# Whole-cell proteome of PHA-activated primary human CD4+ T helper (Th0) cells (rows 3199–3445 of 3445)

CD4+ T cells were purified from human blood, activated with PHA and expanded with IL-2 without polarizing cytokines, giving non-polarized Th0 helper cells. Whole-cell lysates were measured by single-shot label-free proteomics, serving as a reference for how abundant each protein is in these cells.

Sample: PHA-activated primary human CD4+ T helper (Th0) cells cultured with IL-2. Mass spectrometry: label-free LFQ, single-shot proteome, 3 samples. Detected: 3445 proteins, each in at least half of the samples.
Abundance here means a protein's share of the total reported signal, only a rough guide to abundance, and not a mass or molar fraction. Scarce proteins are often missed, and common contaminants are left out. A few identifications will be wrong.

RAP2B: 7.2 ppm; DBT: 7.2 ppm; PNPLA6: 7.2 ppm; LEF1: 7.2 ppm, seen in 2 of 3; KDM3B: 7.2 ppm; STAU2: 7.1 ppm; RAP1GAP2: 7.1 ppm; NBN: 7.1 ppm; BNIP2/ATCAY: 7 ppm; DNAJB6: 7 ppm, seen in 2 of 3; MVD: 7 ppm, seen in 2 of 3; AGA: 7 ppm; TP53BP1: 7 ppm, seen in 2 of 3; GID8: 7 ppm; RIPK3: 7 ppm; IRAK4: 7 ppm, seen in 2 of 3; ASCC2: 7 ppm; TSSC4: 6.9 ppm; PALM2AKAP2: 6.9 ppm, seen in 2 of 3; LRSAM1: 6.9 ppm; SCAF11: 6.9 ppm; C1orf174: 6.9 ppm, seen in 2 of 3; DHCR24: 6.9 ppm; VRK3: 6.9 ppm; ITPR2: 6.9 ppm; KIF5C/KIF5A: 6.8 ppm, seen in 2 of 3; DDX51: 6.8 ppm, seen in 2 of 3.
FLYWCH2: 6.8 ppm, seen in 2 of 3; ARMC8: 6.8 ppm; ARFGAP1: 6.7 ppm; TIMM10B: 6.7 ppm; COMMD10: 6.7 ppm; NOM1: 6.7 ppm; EXOC2: 6.7 ppm, seen in 2 of 3; TMEM245: 6.6 ppm; DRG2: 6.6 ppm; VPS33B: 6.6 ppm; SDF2: 6.6 ppm; ZWILCH: 6.6 ppm; HSD17B8: 6.6 ppm; ABCC1: 6.5 ppm, seen in 2 of 3; PHIP: 6.5 ppm; PPP3CC: 6.5 ppm, seen in 2 of 3; MRPL20: 6.5 ppm; AKAP8L: 6.5 ppm; DHODH: 6.5 ppm; SETD1A: 6.5 ppm; TBC1D22A: 6.5 ppm, seen in 2 of 3; MLST8: 6.5 ppm, seen in 2 of 3; COIL: 6.5 ppm; FADS2: 6.4 ppm; SCO2: 6.4 ppm; TCF25: 6.4 ppm; EPPK1: 6.4 ppm.
PHF2: 6.4 ppm; RALGAPB: 6.4 ppm; TNFRSF1B: 6.4 ppm, seen in 2 of 3; TAF6: 6.3 ppm; ZC3HAV1L: 6.3 ppm; ABAT: 6.3 ppm; IMP3: 6.3 ppm, seen in 2 of 3; INTS5: 6.3 ppm, seen in 2 of 3; YRDC: 6.3 ppm; XRCC4: 6.3 ppm; PAXBP1: 6.3 ppm; TMBIM6: 6.3 ppm, seen in 2 of 3; AFM: 6.2 ppm; EZH2/EZH1: 6.2 ppm, seen in 2 of 3; RAB4B: 6.2 ppm; RWDD1: 6.2 ppm, seen in 2 of 3; DNAAF5: 6.2 ppm; PARVB/PARVA: 6.1 ppm; C17orf75: 6.1 ppm; TLE3: 6.1 ppm, seen in 2 of 3; TRAPPC2/TRAPPC2B: 6 ppm; S1PR4: 6 ppm; ECI2: 6 ppm, seen in 2 of 3; OVCA2: 6 ppm, seen in 2 of 3; MBD3: 6 ppm, seen in 2 of 3; TOR1A: 6 ppm; CRELD2: 6 ppm, seen in 2 of 3.
ANKLE2: 6 ppm; ARMC6: 6 ppm; EXOC1: 5.9 ppm, seen in 2 of 3; UQCC2: 5.9 ppm, seen in 2 of 3; LANCL2: 5.9 ppm; RNF149: 5.9 ppm; NUDCD3: 5.9 ppm; SMC5: 5.8 ppm, seen in 2 of 3; GNE: 5.8 ppm; VAC14: 5.8 ppm, seen in 2 of 3; INCENP: 5.8 ppm; WRNIP1: 5.8 ppm, seen in 2 of 3; UBE3A: 5.8 ppm, seen in 2 of 3; MSTO1: 5.8 ppm, seen in 2 of 3; TMEM11: 5.7 ppm, seen in 2 of 3; GPN1: 5.7 ppm, seen in 2 of 3; PPP2R5C: 5.6 ppm, seen in 2 of 3; CNOT10: 5.6 ppm; MRPS6: 5.6 ppm, seen in 2 of 3; VIRMA: 5.6 ppm, seen in 2 of 3; ANKRD39: 5.6 ppm; ABCB1/ABCB4: 5.6 ppm, seen in 2 of 3; SMAD4: 5.5 ppm, seen in 2 of 3; FOXP1: 5.5 ppm; AAMDC: 5.5 ppm; LRRC8A: 5.4 ppm, seen in 2 of 3; MRPS12: 5.4 ppm, seen in 2 of 3.
GTF3C4: 5.4 ppm; TAX1BP3: 5.4 ppm; NCK1: 5.4 ppm; IL18R1: 5.4 ppm; RBM12B: 5.4 ppm, seen in 2 of 3; CDC45: 5.4 ppm; SUGP1: 5.3 ppm, seen in 2 of 3; DDX10: 5.3 ppm, seen in 2 of 3; CCR2: 5.3 ppm, seen in 2 of 3; RPL26L1: 5.3 ppm; AFTPH: 5.3 ppm, seen in 2 of 3; USP3: 5.3 ppm, seen in 2 of 3; MNAT1: 5.2 ppm, seen in 2 of 3; IKBIP: 5.2 ppm; MLH1: 5.2 ppm; RASA1: 5.2 ppm; NDC1: 5.2 ppm, seen in 2 of 3; TRAPPC11: 5.2 ppm; LRRC57: 5.2 ppm, seen in 2 of 3; ADO: 5.1 ppm; EP300/CREBBP: 5.1 ppm, seen in 2 of 3; AVEN: 5.1 ppm, seen in 2 of 3; DCAF7: 5 ppm, seen in 2 of 3; MED20: 5 ppm, seen in 2 of 3; CCDC51: 5 ppm, seen in 2 of 3; CIZ1: 5 ppm; COQ8A: 4.9 ppm.
MRPL28: 4.9 ppm; URB2: 4.9 ppm, seen in 2 of 3; SEL1L: 4.9 ppm; LCLAT1: 4.9 ppm, seen in 2 of 3; SLC39A7: 4.9 ppm; GYS1: 4.8 ppm; RMND5A: 4.8 ppm, seen in 2 of 3; BRAT1: 4.8 ppm, seen in 2 of 3; HMGN3: 4.7 ppm; MRPL2: 4.7 ppm, seen in 2 of 3; BRD1: 4.7 ppm; RBBP6: 4.7 ppm, seen in 2 of 3; MON2: 4.7 ppm; REPS1: 4.7 ppm; PRCP: 4.7 ppm, seen in 2 of 3; WDR91: 4.7 ppm, seen in 2 of 3; WDR3: 4.7 ppm; KAT7: 4.6 ppm, seen in 2 of 3; CCND3: 4.6 ppm, seen in 2 of 3; MIS12: 4.6 ppm, seen in 2 of 3; TIMP1: 4.6 ppm, seen in 2 of 3; DDX49: 4.6 ppm, seen in 2 of 3; SRSF4: 4.5 ppm; ACOX1: 4.5 ppm; GRN: 4.5 ppm, seen in 2 of 3; UTP6: 4.5 ppm, seen in 2 of 3; NEPRO: 4.5 ppm, seen in 2 of 3.
KNTC1: 4.5 ppm, seen in 2 of 3; UTP11: 4.5 ppm, seen in 2 of 3; CARD19: 4.5 ppm, seen in 2 of 3; CHEK1: 4.5 ppm, seen in 2 of 3; PHF23: 4.4 ppm; POM121/POM121C: 4.4 ppm, seen in 2 of 3; CNPY4: 4.3 ppm, seen in 2 of 3; NCKIPSD: 4.3 ppm; USP11: 4.3 ppm, seen in 2 of 3; ATG4B: 4.3 ppm, seen in 2 of 3; BAG3: 4.3 ppm, seen in 2 of 3; MAPK9: 4.2 ppm, seen in 2 of 3; SERF2: 4.2 ppm; DNAJC19: 4.2 ppm; ERCC1: 4.2 ppm; SGPL1: 4.2 ppm, seen in 2 of 3; INTS9: 4.2 ppm, seen in 2 of 3; OSBPL9: 4.2 ppm; ERGIC2: 4.1 ppm, seen in 2 of 3; FIBP: 4.1 ppm, seen in 2 of 3; KDM5C/KDM5D: 4.1 ppm, seen in 2 of 3; FCHO1: 4.1 ppm, seen in 2 of 3; SNX15: 4.1 ppm, seen in 2 of 3; CARNMT1: 4 ppm; DUSP12: 4 ppm, seen in 2 of 3; FBXO22: 4 ppm, seen in 2 of 3; NVL: 4 ppm.
DDX55: 3.9 ppm, seen in 2 of 3; UHRF2: 3.9 ppm; SMYD5: 3.8 ppm, seen in 2 of 3; SAAL1: 3.8 ppm, seen in 2 of 3; NAA38: 3.8 ppm, seen in 2 of 3; SLC39A14: 3.8 ppm, seen in 2 of 3; NDUFAF2: 3.8 ppm, seen in 2 of 3; NCOA7: 3.8 ppm; ACYP2: 3.8 ppm, seen in 2 of 3; PTPN18: 3.8 ppm; SPTY2D1: 3.7 ppm, seen in 2 of 3; CENPC: 3.7 ppm, seen in 2 of 3; PRPF18: 3.7 ppm, seen in 2 of 3; SFSWAP: 3.6 ppm, seen in 2 of 3; PPIL2: 3.6 ppm, seen in 2 of 3; CKAP4: 3.5 ppm, seen in 2 of 3; AFDN: 3.5 ppm, seen in 2 of 3; ZC3H12D: 3.5 ppm, seen in 2 of 3; SMC6: 3.5 ppm; MTFMT: 3.4 ppm, seen in 2 of 3; PM20D2: 3.4 ppm, seen in 2 of 3; TRAPPC8: 3.4 ppm; ARSA: 3.4 ppm, seen in 2 of 3; COMMD2: 3.3 ppm, seen in 2 of 3; PDLIM7: 3.3 ppm, seen in 2 of 3; UBR2: 3.3 ppm; THAP11: 3.2 ppm, seen in 2 of 3.
HERC4: 3.2 ppm, seen in 2 of 3; SIRT1: 3.1 ppm, seen in 2 of 3; EMC7: 3.1 ppm, seen in 2 of 3; BCL2: 3 ppm, seen in 2 of 3; HPDL: 3 ppm, seen in 2 of 3; BORCS5: 2.9 ppm, seen in 2 of 3; MRPS33: 2.9 ppm, seen in 2 of 3; CXXC1: 2.9 ppm, seen in 2 of 3; INTS2: 2.9 ppm, seen in 2 of 3; CEP170: 2.8 ppm, seen in 2 of 3; MLLT6: 2.7 ppm; PON1: 2.6 ppm, seen in 2 of 3; KIAA2013: 2.6 ppm, seen in 2 of 3; PTPRA: 2.6 ppm, seen in 2 of 3; VPS39: 2.5 ppm, seen in 2 of 3; TBC1D13: 2.4 ppm, seen in 2 of 3; ELP6: 2.4 ppm, seen in 2 of 3; MRPS9: 2.3 ppm, seen in 2 of 3; TLK1/TLK2: 2.2 ppm; PTPRE: 2.2 ppm, seen in 2 of 3; TXNRD2: 2.2 ppm; EP400: 2.2 ppm, seen in 2 of 3; TMPPE: 2.1 ppm, seen in 2 of 3; APOBEC3F: 2.1 ppm, seen in 2 of 3; ARL6IP6: 2 ppm, seen in 2 of 3; STAP1: 2 ppm, seen in 2 of 3; KIF13B: 1.9 ppm, seen in 2 of 3.
CTPS2: 1.7 ppm, seen in 2 of 3; CRTAP: 1.7 ppm, seen in 2 of 3; SURF6: 1.6 ppm; ERCC4: 1.5 ppm.